== Felis catus GNA11, Guanine nucleotide-binding protein subunit alpha ==

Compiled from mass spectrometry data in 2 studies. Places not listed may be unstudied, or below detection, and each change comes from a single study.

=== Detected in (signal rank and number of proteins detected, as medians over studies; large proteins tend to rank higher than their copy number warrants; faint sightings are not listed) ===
- connective tissue [#850 of 1800 (1 study)]
- renal cortex [#1300 of 2600 (1 study)]
- renal medulla [#1500 of 2400 (1 study)]